## SPBC839.16 (C-1-tetrahydrofolate synthase, cytoplasmic) in Schizosaccharomyces pombe [Q8WZJ7]

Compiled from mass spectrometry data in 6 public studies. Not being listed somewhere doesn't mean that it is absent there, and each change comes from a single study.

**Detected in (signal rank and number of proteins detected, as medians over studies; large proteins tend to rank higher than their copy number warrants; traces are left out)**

- cultured cells — #130 of 1800 (4 studies, 83 to 210)

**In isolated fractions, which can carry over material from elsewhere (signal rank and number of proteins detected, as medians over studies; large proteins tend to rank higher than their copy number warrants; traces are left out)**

- cultured cells, culture medium — #550 of 2800 (1 study)

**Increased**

- phosphate starvation for 12 h vs phosphate-replete medium, in culture medium of Schizosaccharomyces pombe cells grown in defined synthetic medium for 12 h: 1.9-fold (n=3)

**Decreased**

- phosphate-free medium for 24 h vs before starvation, in Schizosaccharomyces pombe whole-cell lysates: 1.4-fold